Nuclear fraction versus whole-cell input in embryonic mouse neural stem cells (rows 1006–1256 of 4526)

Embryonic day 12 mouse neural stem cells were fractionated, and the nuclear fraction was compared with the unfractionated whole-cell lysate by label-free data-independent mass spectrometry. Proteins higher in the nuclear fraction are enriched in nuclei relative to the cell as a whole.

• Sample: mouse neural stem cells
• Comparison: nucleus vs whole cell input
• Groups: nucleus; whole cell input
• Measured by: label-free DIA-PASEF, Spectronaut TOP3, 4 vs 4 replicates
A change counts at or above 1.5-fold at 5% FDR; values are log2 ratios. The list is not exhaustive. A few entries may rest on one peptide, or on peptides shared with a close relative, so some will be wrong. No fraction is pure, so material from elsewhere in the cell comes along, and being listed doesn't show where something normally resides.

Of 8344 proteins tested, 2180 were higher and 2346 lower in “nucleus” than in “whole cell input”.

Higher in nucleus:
• Dpf1 [Q9QX66] | +1.9, 4/4 agree, q=3e-06
• Pabpn1 [Q8CCS6] | +1.9, 4/4 agree, q=1e-05
• Hnrnpa1 [P49312] | +1.9, 4/4 agree, q=1e-05
• Alpl [P09242] | +1.9, 4/4 agree, q=0.004
• Mdm1 [Q9D067] | +1.9, 4/4 agree, q=0.0001
• Ppp1r10 [Q80W00] | +1.9, 4/4 agree, q=2e-06
• Znf639 [Q99KZ6] | +1.9, 4/4 agree, q=3e-05
• Mmrn2 [A6H6E2] | +1.9, 4/4 agree, q=5e-05
• Ncoa6 [Q9JL19] | +1.9, 4/4 agree, q=2e-05
• Parp1 [P11103] | +1.9, 4/4 agree, q=5e-05
• Cebpz [P53569] | +1.9, 4/4 agree, q=1e-05
• Sympk [Q80X82] | +1.9, 4/4 agree, q=7e-06
• Sp1 [O89090] | +1.9, 4/4 agree, q=2e-05
• Crocc [Q8CJ40] | +1.9, 4/4 agree, q=0.0003
• Myt1l [P97500] | +1.9, 4/4 agree, q=0.003
• Rbm5 [Q91YE7] | +1.9, 4/4 agree, q=4e-06
• Ppan [Q91YU8] | +1.9, 4/4 agree, q=0.0001
• Mak16 [Q8BGS0] | +1.9, 4/4 agree, q=2e-05
• Sf3b3 [Q921M3] | +1.9, 4/4 agree, q=9e-06
• Ehmt2 [Q9Z148] | +1.9, 4/4 agree, q=1e-05
• Nol4l [Q6DIB4] | +1.9, 4/4 agree, q=1e-05
• Ttll13 [A4Q9F6] | +1.9, 4/4 agree, q=0.002
• Sf3a2 [Q62203] | +1.9, 4/4 agree, q=3e-06
• Nkrf [Q8BY02] | +1.8, 4/4 agree, q=1e-05
• Adarb1 [Q91ZS8] | +1.8, 4/4 agree, q=5e-06
• Znf638 [Q61464] | +1.8, 4/4 agree, q=1e-05
• Cyth1 [Q9QX11] | +1.8, 4/4 agree, q=9e-05
• Trrap [Q80YV3] | +1.8, 4/4 agree, q=7e-06
• Banp [Q8VBU8] | +1.8, 4/4 agree, q=5e-05
• Kansl1 [Q80TG1] | +1.8, 4/4 agree, q=3e-05
• Nol10 [Q5RJG1] | +1.8, 4/4 agree, q=2e-05
• Cstf1 [Q99LC2] | +1.8, 4/4 agree, q=6e-06
• Znf516 [Q7TSH3] | +1.8, 4/4 agree, q=3e-05
• Son [Q9QX47] | +1.8, 4/4 agree, q=9e-06
• Prpf38a [Q4FK66] | +1.8, 4/4 agree, q=9e-06
• Rsl1d1 [Q8BVY0] | +1.8, 4/4 agree, q=0.0002
• Atxn7l3 [A2AWT3] | +1.8, 4/4 agree, q=3e-05
• Zmym2 [Q9CU65] | +1.8, 4/4 agree, q=8e-06
• Bdp1 [Q571C7] | +1.8, 4/4 agree, q=0.002
• Lcor [Q6ZPI3] | +1.8, 4/4 agree, q=0.0002
• Eftud2 [O08810] | +1.8, 4/4 agree, q=6e-06
• Smc6 [Q924W5] | +1.8, 4/4 agree, q=4e-06
• Tox4 [Q8BU11] | +1.8, 4/4 agree, q=6e-06
• Arglu1 [Q3UL36] | +1.8, 4/4 agree, q=7e-06
• Pou3f2 [P31360] | +1.8, 4/4 agree, q=0.0003
• Zc3h4 [Q6ZPZ3] | +1.8, 4/4 agree, q=0.0002
• Rnf2 [Q9CQJ4] | +1.8, 4/4 agree, q=9e-06
• Lrriq1 [Q0P5X1] | +1.8, 4/4 agree, q=6e-06
• Znf451 [Q8C0P7] | +1.8, 4/4 agree, q=1e-05
• H1-2 [P15864] | +1.8, 4/4 agree, q=0.0002
• Cers1 [P27545] | +1.8, 4/4 agree, q=0.002
• Nr2c2 [P49117] | +1.8, 4/4 agree, q=2e-05
• Prp4k [Q61136] | +1.8, 4/4 agree, q=6e-06
• Uhrf2 [Q7TMI3] | +1.8, 4/4 agree, q=4e-05
• Abraxas1 [Q8BPZ8] | +1.8, 4/4 agree, q=2e-05
• Mbtd1 [Q6P5G3] | +1.8, 4/4 agree, q=6e-06
• Orc3 [Q9JK30] | +1.8, 4/4 agree, q=7e-05
• Cdh17 [Q9R100] | +1.8, 4/4 agree, q=7e-06
• Ehmt1 [Q5DW34] | +1.8, 4/4 agree, q=1e-05
• Ik [Q9Z1M8] | +1.8, 4/4 agree, q=4e-06
• Sun2 [Q8BJS4] | +1.8, 4/4 agree, q=7e-06
• Prpf40a [Q9R1C7] | +1.8, 4/4 agree, q=1e-05
• Yy1 [Q00899] | +1.8, 4/4 agree, q=2e-05
• Chtop [Q9CY57] | +1.8, 4/4 agree, q=4e-05
• Noc2l [Q9WV70] | +1.8, 4/4 agree, q=7e-06
• Hmbox1 [Q8BJA3] | +1.8, 4/4 agree, q=2e-05
• Prdm10 [Q3UTQ7] | +1.8, 4/4 agree, q=7e-05
• Fbxo28 [Q8BIG4] | +1.8, 4/4 agree, q=2e-05
• Tcerg1 [Q8CGF7] | +1.8, 4/4 agree, q=4e-06
• Nthl1 [O35980] | +1.8, 4/4 agree, q=0.0002
• Msantd3 [Q9CR78] | +1.8, 4/4 agree, q=6e-06
• Mocs3 [A2BDX3] | +1.8, 4/4 agree, q=0.002
• St18 [Q80TY4] | +1.8, 4/4 agree, q=3e-05
• Tead1 [P30051] | +1.8, 4/4 agree, q=0.0001
• Mphosph8 [Q3TYA6] | +1.8, 4/4 agree, q=3e-05
• Terf2 [O35144] | +1.8, 4/4 agree, q=2e-05
• Snrpb2 [Q9CQI7] | +1.8, 4/4 agree, q=6e-06
• Bod1l [E9Q6J5] | +1.8, 4/4 agree, q=2e-06
• Snrpe [P62305] | +1.8, 4/4 agree, q=1e-05
• Cdc27 [A2A6Q5] | +1.8, 4/4 agree, q=3e-05
• Hnrnpdl [Q9Z130] | +1.8, 4/4 agree, q=3e-05
• Dhx33 [Q80VY9] | +1.8, 4/4 agree, q=9e-05
• Cpsf2 [O35218] | +1.8, 4/4 agree, q=1e-05
• Nsmce3 [Q9CPR8] | +1.8, 4/4 agree, q=4e-06
• Brd9 [Q3UQU0] | +1.8, 4/4 agree, q=5e-05
• Spen [Q62504] | +1.8, 4/4 agree, q=8e-06
• Rbm10 [Q99KG3] | +1.8, 4/4 agree, q=9e-06
• Wdr46 [Q9Z0H1] | +1.8, 4/4 agree, q=0.0003
• Rad18 [Q9QXK2] | +1.8, 4/4 agree, q=8e-05
• Taf1 [Q80UV9] | +1.8, 4/4 agree, q=1e-05
• Esco1 [Q69Z69] | +1.8, 4/4 agree, q=0.0008
• Rcor2 [Q8C796] | +1.8, 4/4 agree, q=7e-06
• Bard1 [O70445] | +1.8, 4/4 agree, q=0.0001
• Polr2b [Q8CFI7] | +1.8, 4/4 agree, q=8e-05
• Znf143 [O70230] | +1.8, 4/4 agree, q=9e-06
• Ino80b [Q99PT3] | +1.8, 4/4 agree, q=2e-05
• Gtf3c2 [Q8BL74] | +1.8, 4/4 agree, q=7e-06
• Rbfox2 [Q8BP71] | +1.8, 4/4 agree, q=4e-05
• Aptx [Q7TQC5] | +1.8, 4/4 agree, q=3e-06
• Ss18 [Q62280] | +1.7, 4/4 agree, q=0.002
• Uncharacterized protein C19orf47 homolog (Q8R3Y5) | +1.7, 4/4 agree, q=8e-05
• Zmym4 [A2A791] | +1.7, 4/4 agree, q=9e-06
• Fyttd1 [Q91Z49] | +1.7, 4/4 agree, q=3e-05
• Hells [Q60848] | +1.7, 4/4 agree, q=9e-06
• Paf1 [Q8K2T8] | +1.7, 4/4 agree, q=2e-05
• Znf521 [Q6KAS7] | +1.7, 4/4 agree, q=2e-05
• Brpf1 [B2RRD7] | +1.7, 4/4 agree, q=6e-05
• Ppib [P24369] | +1.7, 4/4 agree, q=4e-06
• Cdc73 [Q8JZM7] | +1.7, 4/4 agree, q=6e-06
• Flot2 [Q60634] | +1.7, 4/4 agree, q=0.0009
• Rbmx2 [Q8R0F5] | +1.7, 4/4 agree, q=0.0005
• Tmem201 [A2A8U2] | +1.7, 4/4 agree, q=0.0004
• Rrp36 [Q3UFY0] | +1.7, 4/4 agree, q=6e-05
• Gatad1 [Q920S3] | +1.7, 4/4 agree, q=7e-05
• Ccar1 [Q8CH18] | +1.7, 4/4 agree, q=6e-06
• Sarnp [Q9D1J3] | +1.7, 4/4 agree, q=3e-05
• U2af2 [P26369] | +1.7, 4/4 agree, q=8e-06
• Baz2a [Q91YE5] | +1.7, 4/4 agree, q=0.0002
• Cbll1 [Q9JIY2] | +1.7, 4/4 agree, q=4e-06
• Snrnp70 [Q62376] | +1.7, 4/4 agree, q=7e-06
• Kdm5b [Q80Y84] | +1.7, 4/4 agree, q=7e-05
• Paxip1 [Q6NZQ4] | +1.7, 4/4 agree, q=1e-05
• Tead2 [P48301] | +1.7, 4/4 agree, q=4e-05
• Mybbp1a [Q7TPV4] | +1.7, 4/4 agree, q=8e-06
• Polr1f [Q78WZ7] | +1.7, 4/4 agree, q=3e-05
• Morf4l1 [P60762] | +1.7, 4/4 agree, q=8e-06

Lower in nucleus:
• Bccip [Q9CWI3] | -2.2, 4/4 agree, q=1e-06
• Gnl1 [P36916] | -2.2, 4/4 agree, q=3e-05
• Pask [Q8CEE6] | -2.2, 4/4 agree, q=1e-06
• Cd81 [P35762] | -2.2, 4/4 agree, q=8e-05
• Map2k6 [P70236] | -2.2, 4/4 agree, q=9e-07
• Gpn1 [Q8VCE2] | -2.2, 4/4 agree, q=7e-06
• Txndc17 [Q9CQM5] | -2.2, 3/3 agree, q=0.0004
• Fam110b [Q8C739] | -2.2, 4/4 agree, q=9e-06
• Psmd14 [O35593] | -2.2, 4/4 agree, q=3e-06
• Psmc4 [P54775] | -2.2, 4/4 agree, q=1e-06
• Xpo5 [Q924C1] | -2.2, 4/4 agree, q=3e-06
• Nanos1 [Q80WY3] | -2.2, 2/2 agree, q=0.006
• Vta1 [Q9CR26] | -2.2, 4/4 agree, q=1e-06
• Mapk8 [Q91Y86] | -2.2, 4/4 agree, q=6e-06
• Hsp90aa1 [P07901] | -2.2, 4/4 agree, q=1e-06
• Fbln1 [Q08879] | -2.2, 4/4 agree, q=1e-06
• Map2k4 [P47809] | -2.2, 4/4 agree, q=3e-06
• Ciao3 [Q7TMW6] | -2.2, 4/4 agree, q=2e-05
• Psmf1 [Q8BHL8] | -2.2, 4/4 agree, q=4e-06
• Ppp4r3a [Q6P2K6] | -2.2, 4/4 agree, q=1e-06
• Hprt1 [P00493] | -2.1, 4/4 agree, q=2e-05
• Znrd2 [P56873] | -2.1, 4/4 agree, q=6e-05
• Ogfod1 [Q3U0K8] | -2.1, 3/3 agree, q=1e-05
• Lancl1 [O89112] | -2.1, 4/4 agree, q=0.0001
• Sri [Q6P069] | -2.1, 4/4 agree, q=2e-05
• Herc4 [Q6PAV2] | -2.1, 4/4 agree, q=6e-06
• Atg3 [Q9CPX6] | -2.1, 4/4 agree, q=8e-06
• Psmc2 [P46471] | -2.1, 4/4 agree, q=2e-06
• Tdp2 [Q9JJX7] | -2.1, 4/4 agree, q=2e-06
• Rufy3 [Q9D394] | -2.1, 4/4 agree, q=2e-05
• Bpnt1 [Q9Z0S1] | -2.1, 4/4 agree, q=5e-06
• Cap2 [Q9CYT6] | -2.1, 4/4 agree, q=3e-06
• Senp8 [Q9D2Z4] | -2.1, 2/2 agree, q=0.001
• Ptges3 [Q9R0Q7] | -2.1, 4/4 agree, q=6e-06
• Gys1 [Q9Z1E4] | -2.1, 4/4 agree, q=1e-05
• Grk2 [Q99MK8] | -2.1, 4/4 agree, q=6e-06
• Ddi2 [A2ADY9] | -2.1, 4/4 agree, q=2e-06
• Pfkm [P47857] | -2.1, 4/4 agree, q=6e-05
• Atg7 [Q9D906] | -2.1, 4/4 agree, q=8e-06
• Eif4a1 [P60843] | -2.1, 4/4 agree, q=1e-05
• Cdc123 [Q8CII2] | -2.1, 4/4 agree, q=1e-06
• Nutf2 [P61971] | -2.1, 4/4 agree, q=6e-05
• Mthfd1 [Q922D8] | -2.1, 4/4 agree, q=1e-06
• Isoc1 [Q91V64] | -2.1, 4/4 agree, q=2e-05
• Ola1 [Q9CZ30] | -2.1, 4/4 agree, q=8e-06
• Pank3 [Q8R2W9] | -2.1, 4/4 agree, q=6e-06
• Psma6 [Q9QUM9] | -2.1, 4/4 agree, q=2e-06
• Ttc1 [Q91Z38] | -2.1, 4/4 agree, q=1e-05
• Cyrib [Q921M7] | -2.1, 4/4 agree, q=3e-06
• Psma5 [Q9Z2U1] | -2.1, 4/4 agree, q=1e-06
• Ywhab [Q9CQV8] | -2.1, 4/4 agree, q=5e-06
• Dpp8 [Q80YA7] | -2.1, 2/2 agree, q=0.002
• Psma1 [Q9R1P4] | -2.1, 4/4 agree, q=1e-06
• Atxn10 [P28658] | -2.1, 4/4 agree, q=7e-06
• Dctd [Q8K2D6] | -2.1, 4/4 agree, q=0.0007
• Psme2 [P97372] | -2.1, 4/4 agree, q=1e-06
• Ilkap [Q8R0F6] | -2.1, 4/4 agree, q=1e-06
• Commd1 [Q8K4M5] | -2.1, 4/4 agree, q=7e-05
• Sec23ip [Q6NZC7] | -2.1, 4/4 agree, q=1e-06
• Ubxn1 [Q922Y1] | -2.1, 4/4 agree, q=2e-06
• Unc119 [Q9Z2R6] | -2.1, 4/4 agree, q=3e-06
• Ipo5 [Q8BKC5] | -2.1, 4/4 agree, q=3e-06
• Ltv1 [Q6NSQ7] | -2.1, 4/4 agree, q=3e-06
• Gspt1 [Q8R050] | -2.1, 4/4 agree, q=1e-06
• Ube2m [P61082] | -2.1, 4/4 agree, q=3e-06
• Cope [O89079] | -2.1, 4/4 agree, q=1e-06
• Phyhipl [Q8BGT8] | -2.1, 4/4 agree, q=0.007
• Mon2 [Q80TL7] | -2.1, 4/4 agree, q=2e-06
• Sestd1 [Q80UK0] | -2.1, 4/4 agree, q=3e-06
• Vat1l [Q80TB8] | -2.1, 3/3 agree, q=0.0008
• Ppp4r1 [Q8K2V1] | -2.1, 4/4 agree, q=4e-06
• Naa10 [Q9QY36] | -2.1, 4/4 agree, q=9e-06
• Aldh9a1 [Q9JLJ2] | -2.1, 4/4 agree, q=3e-06
• Zfand5 [O88878] | -2.1, 3/3 agree, q=4e-05
• Rpusd2 [Q149F1] | -2.1, 4/4 agree, q=7e-05
• Gga2 [Q6P5E6] | -2.1, 4/4 agree, q=0.002
• Rufy2 [Q8R4C2] | -2.1, 4/4 agree, q=0.0003
• Xpo6 [Q924Z6] | -2.1, 4/4 agree, q=2e-06
• Traf2 [P39429] | -2.1, 4/4 agree, q=7e-06
• Ferry3 [Q91YN0] | -2.1, 4/4 agree, q=3e-06
• Carm1 [Q9WVG6] | -2.1, 4/4 agree, q=7e-06
• Nudcd1 [Q6PIP5] | -2.1, 4/4 agree, q=4e-06
• Uevld [Q3U1V6] | -2.1, 4/4 agree, q=3e-05
• Hgh1 [Q8C3I8] | -2.1, 4/4 agree, q=4e-06
• Glcci1 [Q8K3I9] | -2.1, 4/4 agree, q=2e-06
• Ptpn23 [Q6PB44] | -2.1, 4/4 agree, q=7e-05
• Ap1m1 [P35585] | -2.1, 4/4 agree, q=1e-05
• Znf330 [Q922H9] | -2.1, 4/4 agree, q=4e-05
• Cbl [P22682] | -2.1, 4/4 agree, q=1e-05
• Eif4h [Q9WUK2] | -2.1, 4/4 agree, q=1e-05
• Crbn [Q8C7D2] | -2.0, 4/4 agree, q=0.01
• Ipo7 [Q9EPL8] | -2.0, 4/4 agree, q=2e-06
• Ahcyl2 [Q68FL4] | -2.0, 4/4 agree, q=0.02
• Atp6v1g1 [Q9CR51] | -2.0, 4/4 agree, q=3e-06
• Rabgap1 [A2AWA9] | -2.0, 4/4 agree, q=2e-05
• Ide [Q9JHR7] | -2.0, 4/4 agree, q=3e-06
• Cacybp [Q9CXW3] | -2.0, 4/4 agree, q=1e-06
• Eef1akmt1 [Q9CY45] | -2.0, 2/2 agree, q=0.0001
• Cpne2 [P59108] | -2.0, 4/4 agree, q=0.0002
• Psmc3 [O88685] | -2.0, 4/4 agree, q=2e-06
• Ube2f [Q9CY34] | -2.0, 4/4 agree, q=0.0004
• Rabggta [Q9JHK4] | -2.0, 4/4 agree, q=0.0002
• Lztfl1 [Q9JHQ5] | -2.0, 4/4 agree, q=1e-06
• Nit1 [Q8VDK1] | -2.0, 4/4 agree, q=1e-05
• Paip1 [Q8VE62] | -2.0, 4/4 agree, q=8e-06
• Lsm1 [Q8VC85] | -2.0, 4/4 agree, q=2e-05
• Spag7 [Q7TNE3] | -2.0, 4/4 agree, q=2e-05
• Ttc5 [Q99LG4] | -2.0, 4/4 agree, q=2e-06
• Psma4 [Q9R1P0] | -2.0, 4/4 agree, q=2e-06
• Rpain [Q9CWY9] | -2.0, 2/2 agree, q=0.002
• Nbea [Q9EPN1] | -2.0, 3/3 agree, q=6e-06
• Dpp9 [Q8BVG4] | -2.0, 4/4 agree, q=8e-06
• Qtrt1 [Q9JMA2] | -2.0, 4/4 agree, q=0.001
• Cert1 [Q9EQG9] | -2.0, 3/3 agree, q=9e-06
• Aimp1 [P31230] | -2.0, 4/4 agree, q=1e-05
• Pdlim4 [P70271] | -2.0, 4/4 agree, q=0.0004
• Rassf2 [Q8BMS9] | -2.0, 4/4 agree, q=1e-05
• Hspbap1 [Q8BK58] | -2.0, 4/4 agree, q=3e-05
• Psmd7 [P26516] | -2.0, 4/4 agree, q=1e-06
• Ada [P03958] | -2.0, 3/3 agree, q=0.001
• Dicer1 [Q8R418] | -2.0, 4/4 agree, q=5e-06
• Setx [A2AKX3] | -2.0, 4/4 agree, q=0.008
• Tk1 [P04184] | -2.0, 4/4 agree, q=3e-06
• Crmp1 [P97427] | -2.0, 4/4 agree, q=5e-06
• Drg2 [Q9QXB9] | -2.0, 4/4 agree, q=9e-05